## Metabolites in spent culture supernatant of the mouse gut commensal Enterocloster clostridioformis

Enterocloster clostridioformis, an anaerobic Gram-positive gut bacterium formerly placed in the genus Clostridium, was isolated from the mouse intestine. It was grown anaerobically in a modified brain heart infusion broth until growth began to plateau, then the cells were spun out. The cell-free supernatant was extracted with methanol and profiled by hydrophilic-interaction LC-MS in negative mode against a library of authentic standards.

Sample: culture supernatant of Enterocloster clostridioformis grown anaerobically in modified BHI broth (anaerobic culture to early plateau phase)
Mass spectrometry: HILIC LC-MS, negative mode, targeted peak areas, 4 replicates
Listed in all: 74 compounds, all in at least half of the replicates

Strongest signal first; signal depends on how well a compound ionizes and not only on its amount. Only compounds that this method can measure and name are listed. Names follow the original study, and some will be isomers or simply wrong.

| Rank | Molecule | Seen in |
| --- | --- | --- |
| 1 | Pyroglutamic acid | 4/4 |
| 2 | Glutamic acid | 4/4 |
| 3 | Arginine | 4/4 |
| 4 | Uracil | 4/4 |
| 5 | Lysine | 4/4 |
| 6 | Threonine | 4/4 |
| 7 | Histidine | 4/4 |
| 8 | Leucine | 4/4 |
| 9 | Methionine | 4/4 |
| 10 | Serine | 4/4 |
| 11 | Phenylalanine | 4/4 |
| 12 | Tyrosine | 4/4 |
| 13 | Asparagine | 4/4 |
| 14 | Valine | 4/4 |
| 15 | Tryptophan | 4/4 |
| 16 | N-Acetylleucine | 4/4 |
| 17 | Ornithine | 4/4 |
| 18 | Aspartic acid | 4/4 |
| 19 | Glycerol 3-phosphate | 4/4 |
| 20 | Taurine | 4/4 |
| 21 | Nicotinic acid | 4/4 |
| 22 | 3-Hydroxybutyric acid | 4/4 |
| 23 | N-Acetylglutamic acid | 4/4 |
| 24 | Glutamine | 4/4 |
| 25 | Carnosine | 4/4 |
| 26 | N-Acetylalanine | 4/4 |
| 27 | N-Acetylmethionine | 4/4 |
| 28 | Alanine | 4/4 |
| 29 | Creatinine | 4/4 |
| 30 | Creatine | 4/4 |
| 31 | cAMP | 4/4 |
| 32 | cGMP | 4/4 |
| 33 | 2',3'-Cyclic CMP | 4/4 |
| 34 | N-Acetylaspartic acid | 4/4 |
| 35 | Thymine | 4/4 |
| 36 | Azelaic acid | 4/4 |
| 37 | Pantothenic acid | 4/4 |
| 38 | CMP | 4/4 |
| 39 | N-Acetylasparagine | 4/4 |
| 40 | Allantoin | 4/4 |
| 41 | Dihydroorotic acid | 4/4 |
| 42 | Pyrrole-2-carboxylic acid | 4/4 |
| 43 | Riboflavin | 4/4 |
| 44 | 6-Hydroxynicotinic acid | 4/4 |
| 45 | 4-Hydroxybenzoic acid | 4/4 |
| 46 | 3-Hydroxybenzoic acid | 4/4 |
| 47 | Proline | 4/4 |
| 48 | Cytidine | 4/4 |
| 49 | Shikimic acid | 4/4 |
| 50 | Biotin | 4/4 |
| 51 | Indoxyl sulfate | 4/4 |
| 52 | Cysteic acid | 4/4 |
| 53 | 4-Guanidinobutanoic acid | 4/4 |
| 54 | trans-4-Hydroxyproline | 4/4 |
| 55 | Maleamic acid | 4/4 |
| 56 | 5-Hydroxylysine | 4/4 |
| 57 | Glucose 6-phosphate | 4/4 |
| 58 | Ferulic acid | 4/4 |
| 59 | Phosphoethanolamine | 4/4 |
| 60 | 10-Hydroxydecanoic acid | 4/4 |
| 61 | 12-Hydroxylauric acid | 4/4 |
| 62 | Phosphoserine | 4/4 |
| 63 | Glutathione | 4/4 |
| 64 | Hypotaurine | 4/4 |
| 65 | UMP | 4/4 |
| 66 | Aminoisobutyric acid | 4/4 |
| 67 | GMP | 4/4 |
| 68 | Glucosaminic acid | 4/4 |
| 69 | Pterin | 4/4 |
| 70 | Guanidoacetic acid | 4/4 |
| 71 | Dihydroxyacetone phosphate | 4/4 |
| 72 | dTMP | 3/4 |
| 73 | Deoxycytidine | 4/4 |
| 74 | Indolepyruvic acid | 3/4 |

Free amino acids and uracil from the rich broth make up much of the profile. Pyroglutamic acid ranks first, but it can arise from glutamine and glutamate during sample preparation and ionization.